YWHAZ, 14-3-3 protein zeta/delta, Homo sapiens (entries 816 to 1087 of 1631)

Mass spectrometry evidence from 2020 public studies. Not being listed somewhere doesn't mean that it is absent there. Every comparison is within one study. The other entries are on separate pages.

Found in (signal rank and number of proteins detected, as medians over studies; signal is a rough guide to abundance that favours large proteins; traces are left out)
• carotid atherosclerotic plaque	no. 190 of 3000 (2 studies, 180 to 200)
• amniotic fluid cells	no. 140 of 1800 (3 studies, 26 to 180)
• outer annulus fibrosus	no. 130 of 1500 (1 study)
• nasopharyngeal swab (Homo sapiens with Severe acute respiratory syndrome coronavirus 2)	no. 35 of 100 (1 study)
• reticulocytes	no. 120 of 1200 (1 study)
• CHME3 cells	no. 220 of 3800 (1 study)
• saliva	no. 80 of 520 (17 studies, middle half 64 to 110)
• primary hepatocytes	no. 250 of 4900 (3 studies, 100 to 670)
• vertebra bone marrow	no. 260 of 5400 (1 study)
• HFFF2 cells	no. 290 of 6700 (1 study)
• breast milk	no. 77 of 460 (1 study)
• ACH-3P cells	no. 180 of 2600 (1 study)
• outer foreskin	no. 88 of 600 (1 study)
• MKN45 cells	no. 180 of 2400 (1 study)
• alveoli	no. 140 of 1400 (1 study)
• inner foreskin	no. 88 of 580 (1 study)
• K029A cells	no. 300 of 6600 (1 study)
• RH36 cells	no. 240 of 4300 (1 study)
• astrocytes (Homo sapiens with Human immunodeficiency virus 1 with Severe acute respiratory syndrome coronavirus 2)	no. 280 of 5600 (1 study)
• brain parenchyma	no. 89 of 570 (1 study)
• lymphoblastoid cells	no. 220 of 3600 (2 studies, 160 to 280)
• osteosarcoma cells	no. 320 of 7100 (1 study)
• SCaBER cells	no. 280 of 5400 (1 study)
• sputum	no. 120 of 960 (5 studies, 60 to 140)
• right atrial appendage	no. 240 of 3900 (1 study)
• platelet-rich fibrin	no. 51 of 180 (1 study)
• heart	no. 200 of 2800 (5 studies, 190 to 320)
• NUGC-4 cells	no. 180 of 2300 (1 study)
• Huh7 cells (Homo sapiens with SARS coronavirus)	no. 310 of 6500 (1 study)
• carotid artery	no. 130 of 1200 (2 studies, 100 to 170)
• gastric tumor tissue	no. 150 of 1500 (1 study)
• liver	no. 260 of 4700 (21 studies, middle half 170 to 310)
• MCF7-TR cells	no. 140 of 1300 (1 study)
• RT-112 cells	no. 200 of 2600 (2 studies, 160 to 230)
• sural nerve	no. 120 of 920 (1 study)
• mitral valve	no. 170 of 1900 (2 studies, 140 to 200)
• giant cell tumor of bone cells	no. 330 of 7000 (1 study)
• MO3.13 cells	no. 170 of 1800 (4 studies, 13 to 470)
• B-ALL cells	no. 170 of 1800 (1 study)
• vagina (microbial community with Homo sapiens)	no. 90 of 520 (1 study)
• motor cortex	no. 220 of 3000 (1 study)
• mammary xenograft tumor (Homo sapiens with Mus musculus)	no. 360 of 8100 (1 study)
• dermis	no. 190 of 2300 (3 studies, 140 to 240)
• skeletal muscle myotubes	no. 240 of 3400 (2 studies, 46 to 430)
• RD cells (Homo sapiens with Enterovirus A71)	no. 210 of 2600 (1 study)
• Patu-T cells	no. 220 of 2800 (1 study)
• hippocampal graft (Homo sapiens with Mus musculus)	no. 370 of 7600 (1 study)
• cerebral thrombus	no. 98 of 530 (1 study)
• trigeminal ganglion	no. 200 of 2300 (1 study)
• brain capillary	no. 85 of 390 (1 study)
• pancreatic islets	no. 300 of 4700 (3 studies, 170 to 360)
• SF188 cells	no. 230 of 2800 (1 study)
• left ventricle	no. 310 of 5000 (5 studies, 190 to 390)
• OSU-CLL cells	no. 130 of 840 (1 study)
• meninges	no. 230 of 2800 (2 studies, 150 to 320)
• muscle-tendon tissue	no. 240 of 3000 (1 study)
• cytotrophoblast progenitor cells	no. 240 of 2900 (1 study)
• pancreas	no. 270 of 3600 (6 studies, 35 to 1500)
• myocardium	no. 240 of 2800 (1 study)
• bone marrow stromal cells	no. 240 of 2800 (2 studies, 22 to 460)
• sweat	no. 140 of 920 (2 studies, 130 to 140)
• wound fluid	no. 120 of 750 (1 study)
• pelvis bone marrow	no. 340 of 5500 (1 study)
• mammary gland	no. 140 of 950 (1 study)
• drain fluid	no. 180 of 1500 (1 study)
• right ventricle myocardium	no. 240 of 2600 (1 study)
• adipose-derived mesenchymal stromal cells	no. 37 of 57 (1 study)
• surgical drain fluid	no. 200 of 1700 (1 study)
• cerebral arteries	no. 100 of 430 (1 study)
• jaw bone	no. 68 of 190 (1 study)
• gastric tumor tissue immune cells	no. 200 of 1600 (1 study)
• peripheral nerve	no. 110 of 450 (1 study)
• bone marrow reticulocytes	no. 210 of 1700 (1 study)
• HFFF2 cells (Homo sapiens with Human betaherpesvirus 5)	no. 420 of 6800 (1 study)
• myospheres	no. 260 of 2500 (1 study)
• left ventricle myocardium	no. 270 of 2700 (3 studies, 130 to 280)
• endothelial cells	no. 270 of 2700 (2 studies, 130 to 400)
• KKU-100 cells	no. 59 of 130 (1 study)
• seminal plasma	no. 110 of 460 (2 studies, 98 to 130)
• heart left ventricle	no. 300 of 3100 (5 studies, 180 to 680)
• soleus muscle	no. 370 of 4700 (2 studies, 360 to 370)
• semen	no. 140 of 720 (1 study)
• 1411H cells	no. 250 of 2100 (1 study)
• Huh7 cells (Homo sapiens with MERS coronavirus)	no. 460 of 6900 (1 study)
• OV231 cells	no. 480 of 7200 (1 study)
• iris	no. 310 of 2800 (1 study)
• inner annulus fibrosus	no. 180 of 970 (1 study)
• VM-Cub-1 cells	no. 290 of 2400 (1 study)
• bile	no. 270 of 2000 (2 studies, 200 to 340)
• infected red blood cells (Plasmodium falciparum with Homo sapiens)	no. 260 of 1900 (1 study)
• cervical squamous cell carcinoma cells	no. 480 of 6300 (1 study)
• hepatocytes	no. 360 of 3500 (7 studies, 310 to 790)
• TIG-3 cells	no. 490 of 6700 (1 study)
• urothelial tumor cells	no. 370 of 3700 (1 study)
• cartilage	no. 150 of 620 (1 study)
• bronchoalveolar lavage fluid (Homo sapiens with Severe acute respiratory syndrome coronavirus 2)	no. 160 of 720 (1 study)
• left atrial appendage	no. 290 of 2200 (1 study)
• small intestine epithelium	no. 180 of 890 (1 study)
• umbilical artery	no. 140 of 500 (1 study)
• intracellular in epithelial cells (Pseudomonas aeruginosa with Homo sapiens)	no. 410 of 4200 (1 study)
• liver spheroids	no. 390 of 3700 (2 studies, 280 to 490)
• RMG-1 cells	no. 330 of 2500 (1 study)
• medulla-derived Silk-Ovarioids	no. 160 of 580 (1 study)
• N/TERT-1 keratinocytes	no. 550 of 6900 (1 study)
• breast lobules	no. 200 of 900 (1 study)
• NP/inner annulus fibrosus	no. 210 of 990 (1 study)
• peritoneum	no. 120 of 320 (1 study)
• neural retina	no. 190 of 810 (1 study)
• urothelial tumoroids	no. 420 of 3800 (1 study)
• nucleus pulposus	no. 200 of 830 (1 study)
• skull bone marrow	no. 470 of 4300 (1 study)
• cortex-derived Silk-Ovarioids	no. 180 of 580 (1 study)
• SW1710 cells	no. 370 of 2500 (1 study)
• blood	no. 230 of 950 (3 studies, 110 to 470)
• skeletal muscle interstitial fluid	no. 150 of 380 (1 study)
• follicular fluid	no. 240 of 980 (1 study)
• exhaled breath condensate	no. 130 of 270 (1 study)
• hair shaft	no. 170 of 440 (2 studies, 150 to 190)
• diffuse intrinsic pontine glioma cells	no. 430 of 2600 (1 study)
• lymph	no. 130 of 250 (1 study)
• stem cell-derived cerebral organoids	no. 630 of 5600 (1 study)
• 3D bone model	no. 490 of 3300 (1 study)
• oocytes	no. 380 of 1900 (1 study)
• iPSC-derived cardioids	no. 590 of 4600 (1 study)
• skeletal muscle fibers	no. 410 of 2200 (7 studies, 230 to 960)
• vitreous humor	no. 220 of 640 (3 studies, 200 to 290)
• gastric tumor stroma	no. 350 of 1500 (1 study)
• intracranial artery	no. 180 of 420 (1 study)
• vertebral bone marrow	no. 250 of 760 (1 study)
• urine	no. 260 of 810 (12 studies, middle half 190 to 470)
• skeletal muscle	no. 440 of 2100 (16 studies, middle half 400 to 550)
• NCH82 cells	no. 490 of 2600 (1 study)
• liver microtissues	no. 350 of 1300 (1 study)
• arterial media	no. 250 of 670 (1 study)
• HBLAK cells	no. 490 of 2400 (1 study)
• intervertebral disc (Homo sapiens with Mycobacterium tuberculosis)	no. 370 of 1400 (1 study)
• aqueous humor	no. 290 of 780 (5 studies, 210 to 730)
• kidney perfusate	no. 180 of 310 (1 study)
• blood serum	no. 250 of 600 (4 studies, 250 to 330)
• tubulointerstitium	no. 370 of 1300 (1 study)
• synovial fluid	no. 220 of 400 (2 studies, 200 to 240)
• type 1 skeletal muscle fibers	no. 490 of 1900 (1 study)
• lens capsule	no. 300 of 680 (2 studies)
• blood plasma	no. 270 of 560 (17 studies, middle half 240 to 350)
• cerebrospinal fluid	no. 340 of 840 (22 studies, middle half 240 to 410)
• VL-17A cells	no. 960 of 6100 (1 study)
• HFF cells infected with parasites (Toxoplasma gondii with Homo sapiens)	no. 810 of 4000 (1 study)
• intervertebral disc	no. 500 of 1400 (1 study)
• kidney stone	no. 270 of 400 (1 study)
• lung fibroblasts on scaffold	no. 270 of 390 (1 study)
• type 2 skeletal muscle fibers	no. 620 of 1900 (1 study)
• pancreatic cancer cell lines	no. 1000 of 3500 (1 study)
• fibroblasts (Homo sapiens with Human betaherpesvirus 5)	no. 1600 of 6900 (1 study)
• municipal wastewater influent (microbial community with Homo sapiens)	no. 4800 of 9000 (1 study)

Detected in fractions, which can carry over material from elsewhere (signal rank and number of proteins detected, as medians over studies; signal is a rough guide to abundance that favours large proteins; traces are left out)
• iPSC-derived motor neurons, synaptosomes	no. 7 of 3300 (1 study)
• MHCC97L cells, culture medium	no. 5 of 1100 (1 study)
• pancreatic ductal adenocarcinoma cells, secretome	no. 11 of 3100 (1 study)
• hippocampus, lysis buffer extract	no. 13 of 4300 (1 study)
• MCF-7 cells, culture medium	no. 5 of 580 (1 study)
• COLO 205 cells, culture medium	no. 10 of 2200 (1 study)
• LS1034 cells, culture medium	no. 17 of 5700 (1 study)
• NLF cells, plasma membrane	no. 15 of 4300 (1 study)
• HT-29 cells, extracellular vesicles	no. 11 of 2300 (1 study)
• endometrial stromal cells, culture medium	no. 2 of 74 (1 study)
• HT-29 cells, culture medium	no. 11 of 2200 (1 study)
• endothelial cell-pericyte junctions, cell-cell junctions	no. 6 of 630 (1 study)
• BEAS-2B cells, cytoplasm	no. 15 of 3800 (1 study)
• MDA-MB-231 cells, cytosol	no. 16 of 4200 (1 study)
• NCI-H358 cells in decellularized lung scaffold, extracellular matrix extract (Homo sapiens with Rattus norvegicus)	no. 15 of 3000 (1 study)
• LoVo cells, culture medium	no. 13 of 2100 (1 study)
• brain microvascular endothelial cells, culture medium	no. 12 of 1700 (1 study)
• MEG-01 cells, secretome	no. 16 of 2300 (1 study)
• ARPE-19 cells, extracellular vesicles	no. 14 of 1700 (1 study)
• breast cancer cell lines, culture medium	no. 13 of 1500 (1 study)
• fetal cortex cerebroids, cellular CHAPS-soluble fraction	no. 18 of 2700 (1 study)
• MDA-MB-231 cells, membranes	no. 24 of 4300 (1 study)
• neuroblastoma tumoroids, culture medium	no. 13 of 1200 (1 study)
• activated naive B cells, cytoplasm	no. 9 of 560 (1 study)
• NB-EBC1 cells, plasma membrane	no. 28 of 5000 (1 study)
• SK-OV-3 cells, extracellular vesicles	no. 14 of 1200 (1 study)
• BxPC-3 cells, culture medium	no. 21 of 2600 (1 study)
• Man-13 embryonic stem cells, culture medium	no. 20 of 2300 (1 study)
• lung, soluble fraction	no. 20 of 2300 (1 study)
• LoVo cells, extracellular vesicles	no. 19 of 2000 (1 study)
• engineered vascular tissue, soluble extract	no. 39 of 8100 (1 study)
• SH-SY5Y cells, plasma membrane	no. 30 of 4600 (1 study)
• appendix, lysosome-enriched fraction	no. 21 of 2100 (1 study)
• H1299 cells, extracellular vesicles	no. 12 of 640 (1 study)
• HCT116 cells, culture medium	no. 24 of 2400 (2 studies, 9 to 38)
• SW480 cells, culture medium	no. 30 of 3700 (2 studies, 25 to 34)
• THP-1 macrophages, culture medium	no. 16 of 970 (3 studies, 11 to 53)
• pancreatic cancer cells, culture medium	no. 19 of 1300 (1 study)
• U937 cells, culture medium	no. 24 of 2100 (1 study)
• trophectoderm stem cells, extracellular vesicles	no. 25 of 2300 (1 study)
• platelets, secretome	no. 24 of 1900 (1 study)
• frontal cortex, aggregate-depleted supernatant	no. 22 of 1500 (1 study)
• iPSC-derived cardiomyocytes, culture medium	no. 22 of 1500 (1 study)
• PC-9 cells, culture medium	no. 6 of 110 (1 study)
• DOK cells, migrasomes	no. 28 of 2300 (1 study)
• MHCCLM3 cells, extracellular vesicles	no. 23 of 1500 (1 study)
• LAPC-4 cells, extracellular vesicles	no. 46 of 5600 (1 study)
• NCI-H358 tumoroids, extracellular matrix extract	no. 31 of 2500 (1 study)
• seminal plasma, extracellular vesicles	no. 30 of 2200 (1 study)
• platelets, extracellular vesicles	no. 16 of 570 (2 studies, 13 to 18)
• tumoroids, culture medium	no. 18 of 760 (1 study)
• HIPEC cells, extracellular vesicles	no. 31 of 2200 (1 study)
• retina, lysis buffer extract	no. 45 of 4400 (1 study)
• NBL-S cells, plasma membrane	no. 48 of 4800 (1 study)
• iPSC-derived astrocytes, extracellular vesicles	no. 42 of 3600 (1 study)
• hippocampus, RIPA buffer extract	no. 45 of 4200 (1 study)
• regulatory T cells, extracellular vesicles	no. 21 of 840 (1 study)
• HPDE cells, culture medium	no. 32 of 2000 (1 study)
• 16HBE14o- cells, extracellular vesicles	no. 21 of 830 (1 study)
• pancreatic cells, culture medium	no. 14 of 370 (1 study)
• MCF10A cells, extracellular vesicles	no. 21 of 820 (4 studies, 10 to 64)
• kidney organoids, cellular fraction	no. 47 of 4100 (1 study)
• parietal cortex, extracellular matrix	no. 18 of 590 (1 study)
• HBEC3-KT cells, culture medium	no. 16 of 460 (1 study)
• umbilical vein endothelial cells, mitochondria (Homo sapiens with Acinetobacter baumannii)	no. 38 of 2600 (1 study)
• HIPEC cells, extracellular vesicles (Homo sapiens with Human betaherpesvirus 5)	no. 36 of 2300 (1 study)
• retina, RIPA buffer extract	no. 52 of 4600 (1 study)
• HUVEC, culture medium	no. 43 of 3100 (1 study)
• neuroblastoma xenograft, plasma membrane	no. 51 of 4300 (1 study)
• monocyte-derived macrophages, culture medium	no. 24 of 930 (1 study)
• PC-3 cells, extracellular vesicles	no. 25 of 1000 (3 studies, 17 to 38)
• A549 cells, early endosomes (Homo sapiens with Influenza A virus)	no. 68 of 7400 (1 study)
• RL95-2 cells, extracellular vesicles	no. 30 of 1400 (1 study)
• 3D bone model, culture medium	no. 38 of 2300 (1 study)
• HNSCC cell lines, culture medium	no. 44 of 3000 (1 study)
• amniotic fluid, extracellular vesicles	no. 47 of 3400 (3 studies, 47 to 110)
• iPSC-derived astrocytes, extracellular vesicles (Homo sapiens with JC polyomavirus)	no. 49 of 3600 (1 study)
• MDS-L cells, nucleus	no. 40 of 2400 (1 study)
• DiFi cells, supermeres	no. 27 of 1100 (2 studies, 11 to 43)
• foreskin fibroblasts, cytoplasm	no. 63 of 5900 (1 study)
• SW480 cells, extracellular vesicles	no. 34 of 1600 (2 studies, 33 to 34)
• A431 cells, culture medium	no. 28 of 1100 (1 study)
• C91/PL cells, virions (Homo sapiens with Human T-lymphotropic virus 1)	no. 38 of 2100 (1 study)
• naive pluripotent stem cells, chromatin	no. 63 of 5600 (1 study)
• fibroblasts, cytosol	no. 66 of 6100 (1 study)
• fibroblasts, mitochondria-enriched membranes	no. 47 of 3100 (1 study)
• fetal cortex cerebroids, soluble ECM fraction	no. 45 of 2800 (1 study)
• prostate cancer cells, culture medium	no. 51 of 3600 (2 studies, 14 to 88)
• CD4+ T cells, extracellular vesicles	no. 27 of 1000 (1 study)
• apoptotic bodies, extracellular vesicles	no. 41 of 2200 (1 study)
• glioblastoma cells, culture medium	no. 42 of 2300 (2 studies, 14 to 70)
• neutrophils, cytosol	no. 28 of 980 (2 studies, 25 to 30)
• induced pluripotent stem cells, culture medium	no. 35 of 1600 (1 study)
• THP-1 cells, culture medium	no. 39 of 2000 (1 study)
• MDA-MB-231 cells, nucleus	no. 60 of 4600 (1 study)
• pancreatic cancer stem cells, culture medium	no. 33 of 1400 (1 study)
• HCC4006 cells, culture medium	no. 26 of 850 (1 study)
• HaCaT cells, culture medium	no. 30 of 1100 (3 studies, 18 to 38)
• NGP cells, plasma membrane	no. 67 of 5500 (1 study)
• CD8+ T cells, extracellular vesicles	no. 22 of 580 (1 study)
• AsPC-1 cells, culture medium	no. 34 of 1300 (1 study)
• pancreatic stellate cells, culture medium	no. 43 of 2100 (1 study)
• fetal cortex cerebroids, insoluble extracellular matrix fraction	no. 47 of 2500 (1 study)
• BT-549 cells, extracellular vesicles	no. 10 of 110 (1 study)
• HCT116 cells, extracellular vesicles	no. 34 of 1200 (2 studies, 14 to 54)
• BEAS-2B cells, nucleus	no. 58 of 3600 (1 study)
• amniotic epithelial cells, culture medium	no. 29 of 890 (1 study)
• U937-derived macrophages, culture medium	no. 13 of 180 (1 study)
• fibroblasts, cytosol (Homo sapiens with Murine respirovirus)	no. 76 of 5900 (1 study)
• circulating angiogenic cells, culture medium	no. 33 of 1100 (1 study)
• MCF7 cells, nucleus	no. 31 of 980 (1 study)
• SUIT-2 cells, culture medium	no. 43 of 1900 (1 study)
• placenta, culture medium	no. 19 of 360 (1 study)
• H3255 cells, culture medium	no. 29 of 840 (1 study)
• umbilical vein endothelial cells, culture medium	no. 10 of 98 (2 studies, 5 to 15)
• HCT116 cells, cytoplasm	no. 55 of 3000 (2 studies, 27 to 83)
• SK-N-BE(2)-C cells, plasma membrane	no. 71 of 4900 (1 study)
• natural killer cells, extracellular vesicles	no. 27 of 700 (1 study)